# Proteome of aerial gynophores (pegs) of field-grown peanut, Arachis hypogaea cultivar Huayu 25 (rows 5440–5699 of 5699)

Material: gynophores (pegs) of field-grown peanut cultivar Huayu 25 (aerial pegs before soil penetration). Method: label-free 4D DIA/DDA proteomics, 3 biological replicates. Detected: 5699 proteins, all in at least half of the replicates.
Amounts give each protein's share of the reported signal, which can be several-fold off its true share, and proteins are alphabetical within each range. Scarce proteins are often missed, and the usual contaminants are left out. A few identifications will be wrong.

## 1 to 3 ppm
Cullin domain-containing protein (Ahy_A01g000947)
TENA_THI-4 domain-containing protein (Ahy_A01g001069)
Thioredoxin-dependent peroxiredoxin (Ahy_A01g001750)
Purple acid phosphatase (Ahy_A01g002369)
Chitinase (Ahy_A01g004820)
SEC7 domain-containing protein (Ahy_A02g006235)
topless-related protein 1 isoform X1(predicted) (Ahy_A02g006296)
Clathrin light chain (Ahy_A02g006769)
TPT domain-containing protein (Ahy_A02g006911)
AAA domain-containing protein (Ahy_A02g008192)
Mechanosensitive ion channel protein 1, mitochondrial (Fragment)(predicted) (Ahy_A02g009895)
eukaryotic initiation factor 4A-3(predicted) (Ahy_A03g010384)
Protein HGH1 homolog (Ahy_A03g010902)
Pectate lyase (Ahy_A03g014003)
Phytocyanin domain-containing protein (Ahy_A03g014620)
sec1 family domain-containing protein MIP3 isoform X2(predicted) (Ahy_A03g015048)
Rab-GAP TBC domain-containing protein (Ahy_A03g016620)
Haloacid dehalogenase-like hydrolase domain-containing protein 3 isoform A(predicted) (Ahy_A04g020648)
Protein arginine N-methyltransferase PRMT10 isoform A(predicted) (Ahy_A05g022298)
Protein kinase domain-containing protein (Ahy_A05g022547)
Putative ribosomal protein S11, mitochondrial(predicted) (Ahy_A05g023887)
UBC core domain-containing protein (Ahy_A05g024749)
Aminopeptidase P2 isoform A(predicted) (Ahy_A06g027400)
PALP domain-containing protein (Ahy_A06g028968)
Abhydrolase_3 domain-containing protein (Ahy_A06g030031)
CMP-sialic acid transporter 4(predicted) (Ahy_A07g030995)
Peptidase S59 domain-containing protein (Ahy_A07g031046)
Ribosomal_L30_N domain-containing protein (Ahy_A07g031908)
RRM domain-containing protein (Ahy_A07g032176)
Polyadenylate-binding protein (Ahy_A07g034194)
ABC transporter D family member 2, chloroplastic(predicted) (Ahy_A07g036096)
Phospho-2-dehydro-3-deoxyheptonate aldolase (Ahy_A07g036416)
Putative acetyltransferase(predicted) (Ahy_A08g037926)
Glutaredoxin domain-containing protein(predicted) (Ahy_A08g038358)
Protein kinase domain-containing protein (Ahy_A08g039125)
Aquaporin PIP2-7 isoform A(predicted) (Ahy_A08g039306)
Clustered mitochondria protein homolog (Ahy_A08g040321)
Protein unc-13-like(predicted) (Ahy_A08g040567)
Peptidyl-prolyl cis-trans isomerase (Ahy_A09g041391)
Protein kinase domain-containing protein (Ahy_A09g041546)
pre-mRNA-splicing factor syf2(predicted) (Ahy_A09g041923)
AB hydrolase-1 domain-containing protein (Ahy_A09g046661)
Rubis-subs-bind domain-containing protein (Ahy_A10g047206)
Alpha-mannosidase (Ahy_A10g047800)
Protein kinase domain-containing protein (Ahy_A10g047948)
Putative acyl-activating enzyme 17, peroxisomal(predicted) (Ahy_A10g047958)
Lipoyl-binding domain-containing protein (Ahy_A10g050001)
Abhydrolase_3 domain-containing protein (Ahy_B01g051447)
Protein EMBRYO DEFECTIVE 514(predicted) (Ahy_B02g058083)
Putative very-long-chain 3-oxoacyl-CoA reductase(predicted) (Ahy_B02g059072)
Pectate lyase (Ahy_B02g060620)
AMP deaminase (Ahy_B02g061240)
NAD(P)-bd_dom domain-containing protein (Ahy_B03g061762)
Signal recognition particle subunit SRP72 (Ahy_B03g061840)
HMA domain-containing protein(predicted) (Ahy_B03g062221)
HSP70 domain-containing protein(predicted) (Ahy_B04g071049)
Carboxypeptidase (Ahy_B04g073665)
Agenet domain protein(predicted) (Ahy_B05g078990)
FYVE-type domain-containing protein (Ahy_B06g079809)
AB hydrolase-1 domain-containing protein (Ahy_B06g079854)
Thiamine pyrophosphokinase (Ahy_B06g080535)
CRM1_C domain-containing protein (Ahy_B06g081302)
J domain-containing protein (Ahy_B06g085851)
Amino_oxidase domain-containing protein (Ahy_B07g088507)
Phenylalanine ammonia-lyase (Ahy_B07g088932)
Purple acid phosphatase(predicted) (Ahy_B08g092787)
Protein SCAI (Ahy_B09g095479)
Importin subunit alpha (Ahy_B09g096373)
3-ketoacyl-CoA synthase (Ahy_B09g099546)
Protein kinase domain-containing protein(predicted) (Ahy_B10g100373)
ABC transporter D family member 1 isoform A(predicted) (Ahy_B10g101985)
Glycosyltransferase (Ahy_B10g105189)

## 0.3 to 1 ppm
SRP54 domain-containing protein (Ahy_A01g001377)
Cellulose synthase (Ahy_A01g001392)
Rac-like GTP-binding protein ARAC8(predicted) (Ahy_A01g001876)
Rhizopine catabolism protein mocA(predicted) (Ahy_A01g002895)
Fasciclin-like arabinogalactan protein(predicted) (Ahy_A01g004575)
Histone deacetylase (Ahy_A01g004774)
Putative S-adenosyl-L-methionine-dependent methyltransferase(predicted) (Ahy_A02g005024)
BSD domain-containing protein (Ahy_A02g005150)
NB-ARC domain-containing protein(predicted) (Ahy_A02g005914)
Serine carboxypeptidase-like 19 isoform A(predicted) (Ahy_A02g007129)
SAM_MT_RSMB_NOP domain-containing protein (Ahy_A03g010620)
UDP-glucose 6-dehydrogenase (Ahy_A03g010835)
SER_THR_PHOSPHATASE domain-containing protein (Ahy_A03g010999)
Theta class glutathione S-transferase(predicted) (Ahy_A03g012559)
Glutamine amidotransferase (Ahy_A03g012599)
Protein-serine/threonine kinase (Ahy_A03g012935)
Putative cytidylyltransferase(predicted) (Ahy_A03g013248)
DExH-box ATP-dependent RNA helicase DExH10 isoform A(predicted) (Ahy_A03g013368)
Protein CASP (Ahy_A03g014311)
Inositol-1-monophosphatase (Ahy_A03g014693)
Peroxidase (Ahy_A03g015616)
Protein kinase domain-containing protein (Ahy_A03g016495)
ArsA_ATPase domain-containing protein (Ahy_A03g016915)
UDP-glycosyltransferase 83A1 isoform A(predicted) (Ahy_A04g017546)
fasciclin-like arabinogalactan protein 10(predicted) (Ahy_A04g018545)
Putative SIT4 phosphatase-associated protein family(predicted) (Ahy_A04g020859)
Peptide-methionine (R)-S-oxide reductase (Ahy_A04g021337)
ENTH domain-containing protein (Ahy_A04g021558)
Fe2OG dioxygenase domain-containing protein (Ahy_A05g023361)
CPSF_A domain-containing protein(predicted) (Ahy_A05g023881)
ABC transmembrane type-1 domain-containing protein (Ahy_A05g025158)
DUF4005 domain-containing protein(predicted) (Ahy_A06g026011)
AAA domain-containing protein (Ahy_A06g026310)
Probable cytosolic iron-sulfur protein assembly protein CIAO1 homolog (Ahy_A06g028193)
Flowering locus T-like protein(predicted) (Ahy_A06g029331)
Metallophos domain-containing protein (Ahy_A06g029936)
Elongation factor G, mitochondrial (Ahy_A06g030071)
Putative calcium-binding protein isoform A(predicted) (Ahy_A06g030366)
Hydroxyproline O-arabinosyltransferase PLENTY(predicted) (Ahy_A07g031480)
Bet_v_1 domain-containing protein (Ahy_A07g031749)
PMR5N domain-containing protein (Ahy_A07g031808)
Methyltransferase (Ahy_A07g031816)
KH domain-containing protein (Ahy_A07g032808)
putative RNA-binding protein Luc7-like 2 isoform X2(predicted) (Ahy_A07g033385)
Glutaredoxin domain-containing protein (Ahy_A07g033590)
Alcohol dehydrogenase 1(predicted) (Ahy_A07g033904)
Acyl-[acyl-carrier-protein] desaturase (Ahy_A07g033906)
PNP_UDP_1 domain-containing protein (Ahy_A07g034081)
Diphthine methyl ester synthase (Ahy_A07g034660)
coiled-coil domain-containing protein 115-like isoform X1(predicted) (Ahy_A07g034887)
Putative ER lumen protein retaining receptor C28H8.4(predicted) (Ahy_A07g035415)
Tr-type G domain-containing protein (Ahy_A07g036905)
Non-specific serine/threonine protein kinase (Ahy_A07g037189)
Bulb-type lectin domain-containing protein(predicted) (Ahy_A07g037252)
14_3_3 domain-containing protein (Ahy_A07g037257)
Peroxisome biogenesis protein 19-2 isoform B(predicted) (Ahy_A08g037455)
Transmembrane protein, putative(predicted) (Ahy_A08g037727)
Putative WEB family protein(predicted) (Ahy_A08g037902)
AbfB domain-containing protein(predicted) (Ahy_A08g039097)
Thioredoxin domain-containing protein (Ahy_A08g040003)
Cellulose synthase (Ahy_A08g040868)
Ultraviolet-B receptor UVR8(predicted) (Ahy_A08g040969)
Protein MOR1 isoform A(predicted) (Ahy_A09g041405)
Abscisic acid stress ripening-related protein(predicted) (Ahy_A09g041660)
Glycosyltransferase (Ahy_A09g042182)
Amine oxidase (Ahy_A09g042351)
Ubiquitinyl hydrolase 1 (Ahy_A09g042848)
Protein SIEVE ELEMENT OCCLUSION B isoform A(predicted) (Ahy_A09g043232)
Serine decarboxylase 1 (Fragment)(predicted) (Ahy_A09g043313)
ABC transporter B family member 4-like protein(predicted) (Ahy_A09g045145)
Glyoxylate/hydroxypyruvate reductase HPR3 isoform A(predicted) (Ahy_A09g046224)
Plant/F18G18-200 protein(predicted) (Ahy_A09g046624)
Nuclear protein(predicted) (Ahy_A09g046735)
Putative membrane protein(predicted) (Ahy_A09g046736)
Epimerase domain-containing protein(predicted) (Ahy_A10g047011)
Protein kinase domain-containing protein (Ahy_A10g047996)
Protein unc-13-like(predicted) (Ahy_A10g048258)
LOC18785431 isoform(predicted) (Ahy_A10g049023)
ABC1 domain-containing protein (Ahy_A10g049758)
Sld5 domain-containing protein (Ahy_A10g049775)
Protein kinase domain-containing protein (Ahy_B01g052636)
Histone H2B (Ahy_B01g053292)
Gp_dh_C domain-containing protein (Ahy_B01g054621)
Beta-galactosidase (Ahy_B01g054991)
Cytochrome c oxidase subunit(predicted) (Ahy_B01g055138)
BED-type domain-containing protein (Ahy_B01g055345)
Hexosyltransferase (Ahy_B01g056220)
Microtubule-associated protein RP/EB family member 3(predicted) (Ahy_B01g056930)
Cation_ATPase_N domain-containing protein (Ahy_B02g057612)
Protein kinase domain-containing protein (Ahy_B02g057875)
CCR4-NOT transcription complex subunit 1 isoform A(predicted) (Ahy_B02g057979)
NAD(P)-binding rossmann-fold protein(predicted) (Ahy_B02g058011)
PMR5N domain-containing protein (Ahy_B02g058581)
PfkB family carbohydrate kinase(predicted) (Ahy_B02g058918)
Calcium-transporting ATPase (Ahy_B02g060083)
Carboxypeptidase (Ahy_B02g060232)
Single-stranded DNA-binding protein, mitochondrial(predicted) (Ahy_B02g060574)
Serine carboxypeptidase-like 11(predicted) (Ahy_B02g060765)
TPT domain-containing protein (Ahy_B02g060997)
FAS1 domain-containing protein (Ahy_B03g061674)
paramyosin(predicted) (Ahy_B03g062314)
Mitogen-activated protein kinase (Ahy_B03g062398)
TPR_REGION domain-containing protein(predicted) (Ahy_B03g062969)
Pyruvate kinase (Ahy_B03g064980)
Aconitase_C domain-containing protein(predicted) (Ahy_B03g067130)
Amidase domain-containing protein (Ahy_B03g067915)
NAD(P)H dehydrogenase (quinone) (Ahy_B03g068146)
FT-interacting protein 1 isoform A(predicted) (Ahy_B03g068259)
Inner membrane protein PPF-1, chloroplastic isoform A(predicted) (Ahy_B03g068397)
Serine/threonine-protein phosphatase 6 regulatory subunit 3(predicted) (Ahy_B03g068523)
Protein kinase domain-containing protein (Ahy_B03g068761)
Protein kinase domain-containing protein (Ahy_B04g069296)
protein TRIGALACTOSYLDIACYLGLYCEROL 4, chloroplastic-like(predicted) (Ahy_B04g070438)
(1->3)-beta-glucan endohydrolase (Ahy_B04g073136)
KH domain-containing protein(predicted) (Ahy_B04g073237)
subtilisin-like protease Glyma18g48580 isoform X1(predicted) (Ahy_B04g073491)
BZIP domain-containing protein (Ahy_B05g073841)
Oxidoreductase/transition metal ion-binding protein, putative(predicted) (Ahy_B05g073956)
5'-deoxynucleotidase (Ahy_B05g076620)
Peroxidase (Ahy_B05g079541)
BSD domain-containing protein (Ahy_B06g080077)
LEC14B homolog (Ahy_B06g080097)
Dirigent protein (Ahy_B06g080116)
Glycerol-3-phosphate dehydrogenase (Ahy_B06g080292)
Mannan endo-1,4-beta-mannosidase (Ahy_B06g080843)
Serine/threonine-protein phosphatase (Ahy_B06g081005)
Translocase of chloroplast (Ahy_B06g084847)
MI domain-containing protein (Ahy_B06g085067)
Trafficking protein particle complex II-specific subunit 120-like(predicted) (Ahy_B06g085635)
RNA helicase (Ahy_B07g086463)
Putative peroxygenase 5(predicted) (Ahy_B07g086905)
C2 domain-containing protein (Ahy_B07g088747)
WD_REPEATS_REGION domain-containing protein (Ahy_B07g088831)
Protein kinase domain-containing protein (Ahy_B07g088945)
Patellin-3 protein(predicted) (Ahy_B08g089136)
ABC transporter domain-containing protein (Ahy_B08g089303)
DNA topoisomerase III(predicted) (Ahy_B08g091043)
Xyloglucan endotransglucosylase/hydrolase (Ahy_B08g093676)
FAD-binding PCMH-type domain-containing protein (Ahy_B08g094245)
Beta-galactosidase (Ahy_B08g094391)
KH domain-containing protein (Ahy_B09g094507)
Iso_dh domain-containing protein (Ahy_B09g095033)
Glyoxylate/hydroxypyruvate reductase HPR3 (Fragment)(predicted) (Ahy_B09g095189)
Bet_v_1 domain-containing protein (Ahy_B09g095629)
Protein kinase domain-containing protein (Ahy_B09g096099)
60S ribosomal protein (Ahy_B09g096687)
ABC transporter domain-containing protein (Ahy_B09g097409)
Pullulanase 1 (Ahy_B09g098538)
Protein kinase domain-containing protein (Ahy_B09g098639)
Beta-hexosaminidase (Ahy_B09g099560)
Pectate lyase (Ahy_B09g099797)
RAN GTPase-activating protein (Ahy_B09g100093)
t-SNARE coiled-coil homology domain-containing protein (Ahy_B10g100401)
PIK-related kinase, FAT(predicted) (Ahy_B10g100460)
GDSL esterase/lipase At1g28600 family(predicted) (Ahy_B10g101153)
GTP cyclohydrolase II (Ahy_B10g101226)
Phospho-2-dehydro-3-deoxyheptonate aldolase (Ahy_B10g101234)
ATP-dependent Clp protease proteolytic subunit (Ahy_B10g101917)
Phosphoinositide phospholipase C (Ahy_B10g102637)
Phospholipid-transporting ATPase (Ahy_B10g105141)
Starch synthase, chloroplastic/amyloplastic (Ahy_B10g105501)
Non-specific serine/threonine protein kinase (Ahy_B10g105591)
translation initiation factor eIF-2B subunit delta-like(predicted) (Ahy_B10g105958)
Nucleoside-triphosphatase(predicted) (Ahy_B10g106163)
BAT2 domain-containing protein 1(predicted) (Ahy_B10g106454)
Protein kinase domain-containing protein(predicted) (Ahy_Scaffold1g106886)
t-SNARE coiled-coil homology domain-containing protein (Ahy_Scaffold1g107412)
Phosphoenolpyruvate carboxykinase (ATP) (Ahy_Scaffold1g107451)
Brix domain-containing protein (Ahy_Scaffold8g108416)

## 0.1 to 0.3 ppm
Hydroxyisourate hydrolase isoform A(predicted) (Ahy_A02g005035)
ABC transporter C family member 4 isoform A(predicted) (Ahy_A02g005060)
Cytochrome P450 76C4(predicted) (Ahy_A02g005282)
Pirin-like protein(predicted) (Ahy_A04g017059)
Lipoxygenase (Ahy_A06g027395)
Alcohol dehydrogenase-like 7 isoform B(predicted) (Ahy_A07g031565)
N-terminal acetyltransferase A complex auxiliary subunit NAA15(predicted) (Ahy_A09g046590)
Pantothenate kinase 2 (Ahy_B01g054689)
Cytokinin dehydrogenase (Ahy_B01g054981)
Tau class glutathione S-transferase(predicted) (Ahy_B03g065287)
Protein kinase domain-containing protein (Ahy_B05g079759)
AAA domain-containing protein (Ahy_B06g085269)
cytochrome P450 714C2-like(predicted) (Ahy_B07g087362)
Protein kinase domain-containing protein (Ahy_B09g096244)
Secretory carrier-associated membrane protein (Ahy_B10g100994)
WAPL domain-containing protein(predicted) (Ahy_B10g101019)
isoaspartyl peptidase/L-asparaginase(predicted) (Ahy_B10g105209)
DOG1 domain-containing protein(predicted) (Ahy_B10g106250)
Chitinase (Class II) (chi2)